mannose-1-phosphate guanylyltransferase (GMPPB), Equus caballus [F6VTV5]

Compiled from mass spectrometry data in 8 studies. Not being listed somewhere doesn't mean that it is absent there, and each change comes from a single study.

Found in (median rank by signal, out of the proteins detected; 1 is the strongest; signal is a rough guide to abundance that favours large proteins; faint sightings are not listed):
* articular cartilage — #490 of 3000 (1 study)
* uterine fluid — #240 of 360 (1 study)
* common digital extensor tendon — #930 of 3800 (1 study)
* superficial digital flexor tendon — #1000 of 4600 (1 study)
* deep digital flexor tendon — #1200 of 3900 (1 study)
* endometrium — #860 of 2000 (1 study)
* myofibroblasts — #1300 of 3200 (1 study)
* left ventricle — #1700 of 3600 (2 studies, 1400 to 1900)
* right ventricle — #1900 of 4600 (1 study)
* right atrium — #1700 of 3900 (2 studies, 1500 to 2000)
* left atrium — #1600 of 3100 (3 studies, 920 to 2000)